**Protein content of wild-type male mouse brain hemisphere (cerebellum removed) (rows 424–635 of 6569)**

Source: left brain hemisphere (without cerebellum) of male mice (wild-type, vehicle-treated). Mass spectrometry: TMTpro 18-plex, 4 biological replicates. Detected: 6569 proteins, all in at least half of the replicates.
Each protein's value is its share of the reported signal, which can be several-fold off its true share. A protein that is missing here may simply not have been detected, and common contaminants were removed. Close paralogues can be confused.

424. Slc25a11 Mitochondrial 2-oxoglutarate/malate carrier protein [Q9CR62]  510 ppm
425. Ppp5c Serine/threonine-protein phosphatase 5 [Q60676]  510 ppm
426. Afdn Afadin [Q9QZQ1]  510 ppm
427. Vsnl1 Visinin-like protein 1 [P62761]  510 ppm
428. Cfl1 Cofilin-1 [P18760]  510 ppm
429. Akap12 A-kinase anchor protein 12 [Q9WTQ5]  510 ppm
430. Dbn1 Drebrin [Q9QXS6]  510 ppm
431. Ndufa8 NADH dehydrogenase [ubiquinone] 1 alpha subcomplex subunit 8 [Q9DCJ5]  510 ppm
432. Ddx1 ATP-dependent RNA helicase DDX1 [Q91VR5]  510 ppm
433. Lmnb2 Lamin-B2 [P21619]  510 ppm
434. Dhx9 ATP-dependent RNA helicase A [O70133]  510 ppm
435. Pls3 Plastin-3 [Q99K51]  500 ppm
436. Hnrnpr Heterogeneous nuclear ribonucleoprotein Q [Q8VHM5]  500 ppm
437. Cask Peripheral plasma membrane protein CASK [O70589]  500 ppm
438. Snrnp200 U5 small nuclear ribonucleoprotein 200 kDa helicase [Q6P4T2]  500 ppm
439. Ldha L-lactate dehydrogenase A chain [P06151]  500 ppm
440. Atp5po ATP synthase peripheral stalk subunit OSCP, mitochondrial [Q9DB20]  500 ppm
441. Eef1a2 Elongation factor 1-alpha 2 [P62631]  500 ppm
442. Blmh Bleomycin hydrolase [Q8R016]  500 ppm
443. Rpn1 Dolichyl-diphosphooligosaccharide--protein glycosyltransferase subunit 1 [Q91YQ5]  500 ppm
444. Cpne6 Copine-6 [Q9Z140]  500 ppm
445. Hdgf Hepatoma-derived growth factor [P51859]  500 ppm
446. Shank3 SH3 and multiple ankyrin repeat domains protein 3 [Q4ACU6]  500 ppm
447. Sv2a Synaptic vesicle glycoprotein 2A [Q9JIS5]  500 ppm
448. Actn2 Alpha-actinin-2 [Q9JI91]  500 ppm
449. Hbb-b1 Hemoglobin subunit beta-1 [P02088]  490 ppm
450. Rims1 Regulating synaptic membrane exocytosis protein 1 [Q99NE5]  490 ppm
451. Ubr4 E3 ubiquitin-protein ligase UBR4 [A2AN08]  490 ppm
452. Aldh1a1 Aldehyde dehydrogenase 1A1 [P24549]  490 ppm
453. Agl Glycogen debranching enzyme [F8VPN4]  490 ppm
454. Ehd3 EH domain-containing protein 3 [Q9QXY6]  490 ppm
455. Lamb2 Laminin subunit beta-2 [Q61292]  490 ppm
456. Cadm3 Cell adhesion molecule 3 [Q99N28]  490 ppm
457. Eif4b Eukaryotic translation initiation factor 4B [Q8BGD9]  490 ppm
458. Rab2a Ras-related protein Rab-2A [P53994]  490 ppm
459. Idh2 Isocitrate dehydrogenase [NADP], mitochondrial [P54071]  480 ppm
460. Prkcb Protein kinase C beta type [P68404]  480 ppm
461. Me3 NADP-dependent malic enzyme, mitochondrial [Q8BMF3]  480 ppm
462. Septin9 Septin-9 [Q80UG5]  480 ppm
463. Aifm1 Apoptosis-inducing factor 1, mitochondrial [Q9Z0X1]  480 ppm
464. Etfdh Electron transfer flavoprotein-ubiquinone oxidoreductase, mitochondrial [Q921G7]  480 ppm
465. Cdc42bpb Serine/threonine-protein kinase MRCK beta [Q7TT50]  480 ppm
466. Cul3 Cullin-3 [Q9JLV5]  480 ppm
467. Rps3 Small ribosomal subunit protein uS3 [P62908]  480 ppm
468. Atl1 Atlastin-1 [Q8BH66]  480 ppm
469. Idh3b Isocitrate dehydrogenase [Q91VA7]  480 ppm
470. Auh Methylglutaconyl-CoA hydratase, mitochondrial [Q9JLZ3]  480 ppm
471. Gpr158 Metabotropic glycine receptor [Q8C419]  480 ppm
472. Lsamp Limbic system-associated membrane protein [Q8BLK3]  480 ppm
473. Kif5c Kinesin heavy chain isoform 5C [P28738]  480 ppm
474. Srgap3 SLIT-ROBO Rho GTPase-activating protein 3 [Q812A2]  480 ppm
475. Gatd3 Glutamine amidotransferase-like class 1 domain-containing protein 3, mitochondrial [Q9D172]  480 ppm
476. Etfb Electron transfer flavoprotein subunit beta [Q9DCW4]  480 ppm
477. Camkv CaM kinase-like vesicle-associated protein [Q3UHL1]  480 ppm
478. Homer1 Homer protein homolog 1 [Q9Z2Y3]  480 ppm
479. Shank1 SH3 and multiple ankyrin repeat domains protein 1 [D3YZU1]  480 ppm
480. Add3 Gamma-adducin [Q9QYB5]  480 ppm
481. Arpc1a Actin-related protein 2/3 complex subunit 1A [Q9R0Q6]  480 ppm
482. Iars2 Isoleucine--tRNA ligase, mitochondrial [Q8BIJ6]  470 ppm
483. Ppib Peptidyl-prolyl cis-trans isomerase B [P24369]  470 ppm
484. Ppp1r7 Protein phosphatase 1 regulatory subunit 7 [Q3UM45]  470 ppm
485. Eif4g1 Eukaryotic translation initiation factor 4 gamma 1 [Q6NZJ6]  470 ppm
486. Pcca Propionyl-CoA carboxylase alpha chain, mitochondrial [Q91ZA3]  470 ppm
487. Ctnnb1 Catenin beta-1 [Q02248]  470 ppm
488. Mthfd1 C-1-tetrahydrofolate synthase, cytoplasmic [Q922D8]  470 ppm
489. Ganab Neutral alpha-glucosidase AB [Q8BHN3]  470 ppm
490. Aak1 AP2-associated protein kinase 1 [Q3UHJ0]  470 ppm
491. Ugp2 UTP--glucose-1-phosphate uridylyltransferase [Q91ZJ5]  470 ppm
492. Snd1 Staphylococcal nuclease domain-containing protein 1 [Q78PY7]  470 ppm
493. Hdlbp Vigilin [Q8VDJ3]  470 ppm
494. Arf1 ADP-ribosylation factor 1 [P84078]  470 ppm
495. Ogt UDP-N-acetylglucosamine--peptide N-acetylglucosaminyltransferase 110 kDa subunit [Q8CGY8]  460 ppm
496. Psat1 Phosphoserine aminotransferase [Q99K85]  460 ppm
497. Pdia4 Protein disulfide-isomerase A4 [P08003]  460 ppm
498. Rplp0 Large ribosomal subunit protein uL10 [P14869]  460 ppm
499. Ppp1r9a Neurabin-1 [Q7TN74]  460 ppm
500. Atp6v1e1 V-type proton ATPase subunit E 1 [P50518]  460 ppm
501. Prdx2 Peroxiredoxin-2 [Q61171]  460 ppm
502. Cep170b Centrosomal protein of 170 kDa protein B [Q80U49]  460 ppm
503. Arhgef2 Rho guanine nucleotide exchange factor 2 [Q60875]  460 ppm
504. Psd3 PH and SEC7 domain-containing protein 3 [Q2PFD7]  460 ppm
505. Dars1 Aspartate--tRNA ligase, cytoplasmic [Q922B2]  460 ppm
506. Ppp1r9b Neurabin-2 [Q6R891]  460 ppm
507. Dstn Destrin [Q9R0P5]  460 ppm
508. Hip1r Huntingtin-interacting protein 1-related protein [Q9JKY5]  450 ppm
509. Pdhb Pyruvate dehydrogenase E1 component subunit beta, mitochondrial [Q9D051]  450 ppm
510. Kiaa0513 Uncharacterized protein KIAA0513 [Q8R0A7]  450 ppm
511. Ktn1 Kinectin [A0A087WQG4]  450 ppm
512. Rab6a Ras-related protein Rab-6A [P35279]  450 ppm
513. Uqcrc1 Cytochrome b-c1 complex subunit 1, mitochondrial [Q9CZ13]  450 ppm
514. Aldh9a1 4-trimethylaminobutyraldehyde dehydrogenase [Q9JLJ2]  450 ppm
515. Gnai2 Guanine nucleotide-binding protein G(i) subunit alpha-2 [P08752]  450 ppm
516. Rpl6 Large ribosomal subunit protein eL6 [P47911]  450 ppm
517. Ppp2r2a Serine/threonine-protein phosphatase 2A 55 kDa regulatory subunit B alpha isoform [Q6P1F6]  450 ppm
518. Syn2 Synapsin-2 [Q64332]  450 ppm
519. Psma4 Proteasome subunit alpha type-4 [Q9R1P0]  450 ppm
520. Gnb2 Guanine nucleotide-binding protein G(I)/G(S)/G(T) subunit beta-2 [P62880]  450 ppm
521. Ncan Neurocan core protein [P55066]  450 ppm
522. Ak1 Adenylate kinase isoenzyme 1 [Q9R0Y5]  450 ppm
523. Acaca Acetyl-CoA carboxylase 1 [Q5SWU9]  450 ppm
524. Nono Non-POU domain-containing octamer-binding protein [Q99K48]  440 ppm
525. Akr1a1 Aldo-keto reductase family 1 member A1 [Q9JII6]  440 ppm
526. Capzb F-actin-capping protein subunit beta [P47757]  440 ppm
527. Vat1l Synaptic vesicle membrane protein VAT-1 homolog-like [Q80TB8]  440 ppm
528. Acad9 Complex I assembly factor ACAD9, mitochondrial [Q8JZN5]  440 ppm
529. Pdhx Pyruvate dehydrogenase protein X component, mitochondrial [Q8BKZ9]  440 ppm
530. Ndufa9 NADH dehydrogenase [ubiquinone] 1 alpha subcomplex subunit 9, mitochondrial [Q9DC69]  440 ppm
531. Flot1 Flotillin-1 [O08917]  440 ppm
532. Slk STE20-like serine/threonine-protein kinase [O54988]  440 ppm
533. Adh5 Alcohol dehydrogenase class-3 [P28474]  440 ppm
534. Dlg1 Discs large MAGUK scaffold protein 1 [D3Z3B8]  440 ppm
535. Impa1 Inositol monophosphatase 1 [O55023]  440 ppm
536. Cox6c Cytochrome c oxidase subunit 6C [Q9CPQ1]  440 ppm
537. Rpl7a Large ribosomal subunit protein eL8 [P12970]  440 ppm
538. Gabra1 Gamma-aminobutyric acid receptor subunit alpha-1 [P62812]  440 ppm
539. Septin3 Neuronal-specific septin-3 [Q9Z1S5]  440 ppm
540. Psmc5 26S proteasome regulatory subunit 8 [P62196]  440 ppm
541. Anp32a Acidic leucine-rich nuclear phosphoprotein 32 family member A [O35381]  440 ppm
542. Psmd3 26S proteasome non-ATPase regulatory subunit 3 [P14685]  430 ppm
543. Phgdh D-3-phosphoglycerate dehydrogenase [Q61753]  430 ppm
544. Gad2 Glutamate decarboxylase 2 [P48320]  430 ppm
545. Vdac3 Non-selective voltage-gated ion channel VDAC3 [Q60931]  430 ppm
546. Rhoa Transforming protein RhoA [Q9QUI0]  430 ppm
547. Tjp1 Zona occludens protein 1 [B9EHJ3]  430 ppm
548. Iqsec2 IQ motif and SEC7 domain-containing protein 2 [Q5DU25]  430 ppm
549. G6pdx Glucose-6-phosphate 1-dehydrogenase X [Q00612]  430 ppm
550. Trim28 Transcription intermediary factor 1-beta [Q62318]  430 ppm
551. Ddah1 N(G),N(G)-dimethylarginine dimethylaminohydrolase 1 [Q9CWS0]  430 ppm
552. Ndufv2 NADH dehydrogenase [ubiquinone] flavoprotein 2, mitochondrial [Q9D6J6]  430 ppm
553. Thop1 Thimet oligopeptidase [Q8C1A5]  430 ppm
554. Ywhag 14-3-3 protein gamma [P61982]  430 ppm
555. Ndufa4 Cytochrome c oxidase subunit NDUFA4 [Q62425]  430 ppm
556. Pals2 Protein PALS2 [Q9JLB0]  430 ppm
557. Npm1 Nucleophosmin [Q61937]  420 ppm
558. Rps11 Small ribosomal subunit protein uS17 [P62281]  420 ppm
559. Pcdh1 Protocadherin 1 [F7BJK1]  420 ppm
560. Cracdl Capping protein inhibiting regulator of actin like [E9Q3M9]  420 ppm
561. Rbmx RNA-binding motif protein, X chromosome [Q9WV02]  420 ppm
562. Psmd2 26S proteasome non-ATPase regulatory subunit 2 [Q8VDM4]  420 ppm
563. Ptpn11 Tyrosine-protein phosphatase non-receptor type 11 [P35235]  420 ppm
564. Nipsnap1 Protein NipSnap homolog 1 [O55125]  420 ppm
565. Pacs1 Phosphofurin acidic cluster sorting protein 1 [Q8K212]  420 ppm
566. Vars1 Valine--tRNA ligase [Q9Z1Q9]  420 ppm
567. Atad3a ATPase family AAA domain-containing protein 3A [Q925I1]  420 ppm
568. Hspe1 10 kDa heat shock protein, mitochondrial [Q64433]  420 ppm
569. Sod1 Superoxide dismutase [Cu-Zn] [P08228]  420 ppm
570. Strap Serine-threonine kinase receptor-associated protein [Q9Z1Z2]  420 ppm
571. Ndrg2 Protein NDRG2 [Q9QYG0]  420 ppm
572. Atp2b3 Calcium-transporting ATPase [A2ALL9]  420 ppm
573. Ndufs3 NADH dehydrogenase [ubiquinone] iron-sulfur protein 3, mitochondrial [Q9DCT2]  420 ppm
574. Kif2a Kinesin-like protein KIF2A [P28740]  420 ppm
575. Akap5 A-kinase anchor protein 5 [D3YVF0]  420 ppm
576. Mtor Serine/threonine-protein kinase mTOR [Q9JLN9]  420 ppm
577. Mecp2 Methyl-CpG-binding protein 2 [Q9Z2D6]  420 ppm
578. Kalrn Kalirin [A2CG49]  420 ppm
579. Arfgef2 Brefeldin A-inhibited guanine nucleotide-exchange protein 2 [A2A5R2]  420 ppm
580. Tf Serotransferrin [Q921I1]  410 ppm
581. Ctnnd2 Catenin delta-2 [O35927]  410 ppm
582. Ahsa1 Activator of 90 kDa heat shock protein ATPase homolog 1 [Q8BK64]  410 ppm
583. Pdxk Pyridoxal kinase [Q8K183]  410 ppm
584. Set Protein SET [Q9EQU5]  410 ppm
585. Rab11b Ras-related protein Rab-11B [P46638]  410 ppm
586. Upf1 Regulator of nonsense transcripts 1 [Q9EPU0]  410 ppm
587. Ak3 GTP:AMP phosphotransferase AK3, mitochondrial [Q9WTP7]  410 ppm
588. Uso1 General vesicular transport factor p115 [Q9Z1Z0]  410 ppm
589. Hdgfl3 Hepatoma-derived growth factor-related protein 3 [Q9JMG7]  410 ppm
590. Pak1 Serine/threonine-protein kinase PAK 1 [O88643]  410 ppm
591. Skt Sickle tail protein [A2AQ25]  410 ppm
592. Hnrnpk Heterogeneous nuclear ribonucleoprotein K [P61979]  410 ppm
593. Camsap2 Calmodulin-regulated spectrin-associated protein 2 [Q8C1B1]  410 ppm
594. Ddx17 Probable ATP-dependent RNA helicase DDX17 [Q501J6]  410 ppm
595. Gripap1 GRIP1-associated protein 1 [Q8VD04]  410 ppm
596. Mapre2 Microtubule-associated protein RP/EB family member 2 [Q8R001]  410 ppm
597. Septin4 Septin-4 [P28661]  410 ppm
598. Htt Huntingtin [P42859]  410 ppm
599. Maob Amine oxidase [flavin-containing] B [Q8BW75]  410 ppm
600. Adam22 Disintegrin and metalloproteinase domain-containing protein 22 [Q9R1V6]  410 ppm
601. Inpp4a Inositol polyphosphate-4-phosphatase type I A [Q9EPW0]  400 ppm
602. Ppp1r12a Protein phosphatase 1 regulatory subunit 12A [Q9DBR7]  400 ppm
603. Crip2 Cysteine-rich protein 2 [Q9DCT8]  400 ppm
604. Cep170 Centrosomal protein of 170 kDa [Q6A065]  400 ppm
605. Eif2s2 Eukaryotic translation initiation factor 2 subunit 2 [Q99L45]  400 ppm
606. Gsn Gelsolin [P13020]  400 ppm
607. Actr1b Beta-centractin [Q8R5C5]  400 ppm
608. Hnrnpab Heterogeneous nuclear ribonucleoprotein A/B [Q99020]  400 ppm
609. Ppp1ca Serine/threonine-protein phosphatase PP1-alpha catalytic subunit [P62137]  400 ppm
610. Gstp1/Gstp2 Glutathione S-transferase P 1 [P19157]  400 ppm
611. Ppp3r1 Calcineurin subunit B type 1 [Q63810]  400 ppm
612. Trap1 Heat shock protein 75 kDa, mitochondrial [Q9CQN1]  400 ppm
613. Prps1 Ribose-phosphate pyrophosphokinase 1 [Q9D7G0]  400 ppm
614. Prpf8 Pre-mRNA-processing-splicing factor 8 [Q99PV0]  400 ppm
615. Dpysl3 Dihydropyrimidinase-like 3 [E9PWE8]  400 ppm
616. Pccb Propionyl-CoA carboxylase beta chain, mitochondrial [Q99MN9]  400 ppm
617. Gna11 Guanine nucleotide-binding protein subunit alpha-11 [P21278]  400 ppm
618. Suclg1 Succinate--CoA ligase [ADP/GDP-forming] subunit alpha, mitochondrial [Q9WUM5]  400 ppm
619. Ptprs Receptor-type tyrosine-protein phosphatase S [B0V2N1]  400 ppm
620. Phb2 Prohibitin-2 [O35129]  400 ppm
621. Wasf1 Actin-binding protein WASF1 [Q8R5H6]  400 ppm
622. Pip4k2b Phosphatidylinositol 5-phosphate 4-kinase type-2 beta [Q80XI4]  400 ppm
623. Afg3l2 Mitochondrial inner membrane m-AAA protease component AFG3L2 [Q8JZQ2]  400 ppm
624. Pa2g4 Proliferation-associated protein 2G4 [P50580]  400 ppm
625. Cops4 COP9 signalosome complex subunit 4 [O88544]  390 ppm
626. Cox4i1 Cytochrome c oxidase subunit 4 isoform 1, mitochondrial [P19783]  390 ppm
627. Aco1 Cytoplasmic aconitate hydratase [P28271]  390 ppm
628. Clasp1 CLIP-associating protein 1 [Q80TV8]  390 ppm
629. Ntm Neurotrimin [Q99PJ0]  390 ppm
630. Psma7 Proteasome subunit alpha type-7 [Q9Z2U0]  390 ppm
631. Xpo1 Exportin-1 [Q6P5F9]  390 ppm
632. Calb1 Calbindin [P12658]  390 ppm
633. Gars1 Glycine--tRNA ligase [Q9CZD3]  390 ppm
634. Agap2 Arf-GAP with GTPase, ANK repeat and PH domain-containing protein 2 [Q3UHD9]  390 ppm
635. Slc8a1 Sodium/calcium exchanger 1 [P70414]  390 ppm